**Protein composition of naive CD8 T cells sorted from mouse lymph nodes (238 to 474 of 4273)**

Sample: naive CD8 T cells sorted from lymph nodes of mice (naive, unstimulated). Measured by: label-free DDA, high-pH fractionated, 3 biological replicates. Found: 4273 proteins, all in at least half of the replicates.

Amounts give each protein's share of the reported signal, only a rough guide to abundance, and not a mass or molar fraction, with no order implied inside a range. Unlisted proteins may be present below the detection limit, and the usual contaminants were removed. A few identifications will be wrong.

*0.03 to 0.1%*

| Gene | Name |
| --- | --- |
| Acaa2 | 3-ketoacyl-CoA thiolase, mitochondrial |
| Add3 | Gamma-adducin |
| Adh5 | Alcohol dehydrogenase class-3 |
| Adsl | Adenylosuccinate lyase |
| Anp32e | Acidic leucine-rich nuclear phosphoprotein 32 family member E |
| Anxa5 | Annexin A5 |
| Arpc4 | Actin-related protein 2/3 complex subunit 4 |
| Ass1 | Argininosuccinate synthase |
| Atp5f1c | ATP synthase F(1) complex subunit gamma, mitochondrial |
| Bclaf1 | Bcl-2-associated transcription factor 1 |
| Cacybp | Calcyclin-binding protein |
| Cad | Multifunctional protein CAD |
| Calu | Calumenin |
| Cand1 | Cullin-associated NEDD8-dissociated protein 1 |
| Capn1 | Calpain-1 catalytic subunit |
| Capza2 | F-actin-capping protein subunit alpha-2 |
| Cbr1 | Carbonyl reductase [NADPH] 1 |
| Cbx1 | Chromobox protein homolog 1 |
| Cct5 | T-complex protein 1 subunit epsilon |
| Cct6a | T-complex protein 1 subunit zeta |
| Cct7 | T-complex protein 1 subunit eta |
| Cdc37 | Hsp90 co-chaperone Cdc37 |
| Cdc42 | Cell division control protein 42 homolog |
| Cdc5l | Cell division cycle 5-like protein |
| Clic1 | Chloride intracellular channel protein 1 |
| Cndp2 | Cytosolic non-specific dipeptidase |
| Copb2 | Coatomer subunit beta' |
| Copg1 | Coatomer subunit gamma-1 |
| Coro1b | Coronin-1B |
| Cs | Citrate synthase, mitochondrial |
| Cyrib | CYFIP-related Rac1 interactor B |
| Dars1 | Aspartate--tRNA ligase, cytoplasmic |
| Dbnl | Drebrin-like protein |
| Dcps | m7GpppX diphosphatase |
| Ddb1 | DNA damage-binding protein 1 |
| Ddx17 | Probable ATP-dependent RNA helicase DDX17 |
| Ddx46 | Probable ATP-dependent RNA helicase DDX46 |
| Ddx6 | Probable ATP-dependent RNA helicase DDX6 |
| Dnajc9 | DnaJ homolog subfamily C member 9 |
| Dnm2 | Dynamin-2 |
| Dpp3 | Dipeptidyl peptidase 3 |
| Eftud2 | 116 kDa U5 small nuclear ribonucleoprotein component |
| Eif2s2 | Eukaryotic translation initiation factor 2 subunit 2 |
| Eif3b | Eukaryotic translation initiation factor 3 subunit B |
| Eif3c | Eukaryotic translation initiation factor 3 subunit C |
| Eif3d | Eukaryotic translation initiation factor 3 subunit D |
| Eif3g | Eukaryotic translation initiation factor 3 subunit G |
| Eif4a2 | Eukaryotic initiation factor 4A-II |
| Eif4b | Eukaryotic translation initiation factor 4B |
| Eif4h | Eukaryotic translation initiation factor 4H |
| Eif5a | Eukaryotic translation initiation factor 5A-1 |
| Eif5b | Eukaryotic translation initiation factor 5B |
| Elavl1 | ELAV-like protein 1 |
| Elmo1 | Engulfment and cell motility protein 1 |
| Eprs1 | Bifunctional glutamate/proline--tRNA ligase |
| Erap1 | Endoplasmic reticulum aminopeptidase 1 |
| Farsb | Phenylalanine--tRNA ligase beta subunit |
| Fasn | Fatty acid synthase |
| Fbll1 | RNA 2'-O-methyltransferase FBLL1 |
| Fermt3 | Fermitin family homolog 3 |
| Fkbp4 | Peptidyl-prolyl cis-trans isomerase FKBP4 |
| Fmnl1 | Formin-like protein 1 |
| Ganab | Neutral alpha-glucosidase AB |
| Gart | Trifunctional purine biosynthetic protein adenosine-3 |
| Gimap7 | GTPase, IMAP family member 7 |
| Gimap9 | GTPase IMAP family member 9 |
| Gnai2 | Guanine nucleotide-binding protein G(i) subunit alpha-2 |
| Got2 | Aspartate aminotransferase, mitochondrial |
| Grap2 | GRB2-related adaptor protein 2 |
| H2-K1 | H-2 class I histocompatibility antigen, K-B alpha chain |
| H2-Q7 | H-2 class I histocompatibility antigen, Q7 alpha chain |
| H2az2/H2az1 | Histone H2A.V |
| H3c1 | Histone H3.1 |
| Hadha | Trifunctional enzyme subunit alpha, mitochondrial |
| Hadhb | Trifunctional enzyme subunit beta, mitochondrial |
| Hcfc1 | Host cell factor 1 |
| Hdac1 | Histone deacetylase 1 |
| Hdgf | Hepatoma-derived growth factor |
| Hmga1 | High mobility group protein HMG-I/HMG-Y |
| Hnrnpab | Heterogeneous nuclear ribonucleoprotein A/B |
| Hnrnpd | Heterogeneous nuclear ribonucleoprotein D0 |
| Hnrnph1 | Heterogeneous nuclear ribonucleoprotein H |
| Hnrnpm | Heterogeneous nuclear ribonucleoprotein M |
| Hnrnpr | Heterogeneous nuclear ribonucleoprotein Q |
| Hnrnpul1 | Heterogeneous nuclear ribonucleoprotein U-like protein 1 |
| Hsph1 | Heat shock protein 105 kDa |
| Il16 | Pro-interleukin-16 |
| Ilf3 | Interleukin enhancer-binding factor 3 |
| Immt | MICOS complex subunit Mic60 |
| Impa1 | Inositol monophosphatase 1 |
| Itgal | Integrin alpha-L |
| Kars1 | Lysine--tRNA ligase |
| Lck | Proto-oncogene tyrosine-protein kinase LCK |
| Lsm8 | U6 snRNA-associated Sm-like protein LSm8 |
| Luc7l2 | Putative RNA-binding protein Luc7-like 2 |
| Mapk1 | Mitogen-activated protein kinase 1 |
| Matr3 | Matrin-3 |
| Mcm2 | DNA replication licensing factor MCM2 |
| Mcm3 | DNA replication licensing factor MCM3 |
| Mndal | Myeloid cell nuclear differentiation antigen-like protein |
| Mthfd1l | Monofunctional C1-tetrahydrofolate synthase, mitochondrial |
| Naca | Nascent polypeptide-associated complex subunit alpha, muscle-specific form |
| Nans | N-acetylneuraminate-9-phosphate synthase |
| Nherf1 | Na(+)/H(+) exchange regulatory cofactor NHE-RF1 |
| Nhp2 | H/ACA ribonucleoprotein complex subunit 2 |
| Nme2 | Nucleoside diphosphate kinase B |
| Nolc1 | Nucleolar and coiled-body phosphoprotein 1 |
| Nsfl1c | NSFL1 cofactor p47 |
| Nsun2 | RNA cytosine C(5)-methyltransferase NSUN2 |
| Ogdh | 2-oxoglutarate dehydrogenase complex component E1 |
| P4hb | Protein disulfide-isomerase |
| Pa2g4 | Proliferation-associated protein 2G4 |
| Parp1 | Poly [ADP-ribose] polymerase 1 |
| Pcbp1 | Poly(rC)-binding protein 1 |
| Pcbp2 | Poly(rC)-binding protein 2 |
| Pcna | Proliferating cell nuclear antigen |
| Pdcd6ip | Programmed cell death 6-interacting protein |
| Pdlim1 | PDZ and LIM domain protein 1 |
| Pds5a | Sister chromatid cohesion protein PDS5 homolog A |
| Pebp1 | Phosphatidylethanolamine-binding protein 1 |
| Pfas | Phosphoribosylformylglycinamidine synthase |
| Pgam1 | Phosphoglycerate mutase 1 |
| Pgd | 6-phosphogluconate dehydrogenase, decarboxylating |
| Pgm2 | Phosphopentomutase |
| Phb1 | Prohibitin 1 |
| Phb2 | Prohibitin-2 |
| Pitpna | Phosphatidylinositol transfer protein alpha isoform |
| Plec | Plectin |
| Ppm1g | Protein phosphatase 1G |
| Ppp1ca | Serine/threonine-protein phosphatase PP1-alpha catalytic subunit |
| Ppp2r1a | Serine/threonine-protein phosphatase 2A 65 kDa regulatory subunit A alpha isoform |
| Prdx2 | Peroxiredoxin-2 |
| Prkacb | cAMP-dependent protein kinase catalytic subunit beta |
| Prpf6 | Pre-mRNA-processing factor 6 |
| Prps1 | Ribose-phosphate pyrophosphokinase 1 |
| Psip1 | PC4 and SFRS1-interacting protein |
| Psma1 | Proteasome subunit alpha type-1 |
| Psma3 | Proteasome subunit alpha type-3 |
| Psma5 | Proteasome subunit alpha type-5 |
| Psma6 | Proteasome subunit alpha type-6 |
| Psma7 | Proteasome subunit alpha type-7 |
| Psmb1 | Proteasome subunit beta type-1 |
| Psmb8 | Proteasome subunit beta type-8 |
| Psmd2 | 26S proteasome non-ATPase regulatory subunit 2 |
| Psmd3 | 26S proteasome non-ATPase regulatory subunit 3 |
| Ptbp1 | Polypyrimidine tract-binding protein 1 |
| Rab11b/Rab11a | Ras-related protein Rab-11B |
| Raly | RNA-binding protein Raly |
| Ranbp2 | E3 SUMO-protein ligase RanBP2 |
| Rangap1 | Ran GTPase-activating protein 1 |
| Rbbp4 | Histone-binding protein RBBP4 |
| Rbbp7 | Histone-binding protein RBBP7 |
| Rbm25 | RNA-binding protein 25 |
| Rbm39 | RNA-binding protein 39 |
| Rbm8a | RNA-binding protein 8A |
| Rcc1 | Regulator of chromosome condensation |
| Rnf213 | E3 ubiquitin-protein ligase RNF213 |
| Rpl10a | Large ribosomal subunit protein uL1 |
| Rpl11 | Large ribosomal subunit protein uL5 |
| Rpl12 | Large ribosomal subunit protein uL11 |
| Rpl13a | Large ribosomal subunit protein uL13 |
| Rpl18a | Large ribosomal subunit protein eL20 |
| Rpl24 | Large ribosomal subunit protein eL24 |
| Rpl26 | Large ribosomal subunit protein uL24 |
| Rpl27a | Large ribosomal subunit protein uL15 |
| Rpl28 | Large ribosomal subunit protein eL28 |
| Rpl29 | Large ribosomal subunit protein eL29 |
| Rpl31 | Large ribosomal subunit protein eL31 |
| Rpl32 | Large ribosomal subunit protein eL32 |
| Rpl35 | Large ribosomal subunit protein uL29 |
| Rpl36 | Large ribosomal subunit protein eL36 |
| Rpn1 | Dolichyl-diphosphooligosaccharide--protein glycosyltransferase subunit 1 |
| Rps15a | Small ribosomal subunit protein uS8 |
| Rps2 | Small ribosomal subunit protein uS5 |
| Rps26 | Small ribosomal subunit protein eS26 |
| Rps5 | Small ribosomal subunit protein uS7 |
| Rps6 | Small ribosomal subunit protein eS6 |
| Rps6ka1 | Ribosomal protein S6 kinase alpha-1 |
| Rps7 | Small ribosomal subunit protein eS7 |
| Rps9 | Small ribosomal subunit protein uS4 |
| Rsl1d1 | Ribosomal L1 domain-containing protein 1 |
| Ruvbl1 | RuvB-like 1 |
| Ruvbl2 | RuvB-like 2 |
| Sarnp | SAP domain-containing ribonucleoprotein |
| Sars1 | Serine--tRNA ligase, cytoplasmic |
| Sart1 | U4/U6.U5 tri-snRNP-associated protein 1 |
| Septin1 | Septin-1 |
| Septin6 | Septin-6 |
| Septin7 | Septin-7 |
| Septin9 | Septin-9 |
| Sf3a1 | Splicing factor 3A subunit 1 |
| Shmt2 | Serine hydroxymethyltransferase, mitochondrial |
| Slc25a12 | Electrogenic aspartate/glutamate antiporter SLC25A12, mitochondrial |
| Slc25a3 | Solute carrier family 25 member 3 |
| Smarca5 | SWI/SNF-related matrix-associated actin-dependent regulator of chromatin subfamily A member 5 |
| Smc3 | Structural maintenance of chromosomes protein 3 |
| Smchd1 | Structural maintenance of chromosomes flexible hinge domain-containing protein 1 |
| Snrnp40 | U5 small nuclear ribonucleoprotein 40 kDa protein |
| Snrnp48 | U11/U12 small nuclear ribonucleoprotein 48 kDa protein |
| Snrpd1 | Small nuclear ribonucleoprotein Sm D1 |
| Snrpd3 | Small nuclear ribonucleoprotein Sm D3 |
| Sp100 | Nuclear autoantigen Sp-100 |
| Sp110 | Sp110 nuclear body protein |
| Spn | Leukosialin |
| Srrm2 | Serine/arginine repetitive matrix protein 2 |
| Srrt | Serrate RNA effector molecule homolog |
| Srsf3 | Serine/arginine-rich splicing factor 3 |
| Stk10 | Serine/threonine-protein kinase 10 |
| Stk4 | Serine/threonine-protein kinase 4 |
| Sumo2 | Small ubiquitin-related modifier 2 |
| Supt16h | FACT complex subunit SPT16 |
| Syncrip | Heterogeneous nuclear ribonucleoprotein Q |
| Taf15 | TAF15 RNA polymerase II, TATA box binding protein (TBP)-associated factor |
| Taldo1 | Transaldolase |
| Tap2 | Antigen peptide transporter 2 |
| Tapbp | Tapasin |
| Tardbp | TAR DNA-binding protein 43 |
| Tcerg1 | Transcription elongation regulator 1 |
| Thumpd1 | THUMP domain-containing protein 1 |
| Top1 | DNA topoisomerase 1 |
| Tpi1 | Triosephosphate isomerase |
| Tpp2 | Tripeptidyl-peptidase 2 |
| Tra2b | Transformer-2 protein homolog beta |
| Tubb4b | Tubulin beta-4B chain |
| Txn | Thioredoxin |
| Uba2 | SUMO-activating enzyme subunit 2 |
| Ubtf | Nucleolar transcription factor 1 |
| Uggt1 | UDP-glucose:glycoprotein glucosyltransferase 1 |
| Uqcrc1 | Cytochrome b-c1 complex subunit 1, mitochondrial |
| Uqcrc2 | Cytochrome b-c1 complex subunit 2, mitochondrial |
| Usp7 | Ubiquitin carboxyl-terminal hydrolase 7 |
| Vav1 | Proto-oncogene vav |
| Vdac1 | Non-selective voltage-gated ion channel VDAC1 |
| Xrn2 | 5'-3' exoribonuclease 2 |
| Ywhae | 14-3-3 protein epsilon |
| Ywhag | 14-3-3 protein gamma |
| Zap70 | Tyrosine-protein kinase ZAP-70 |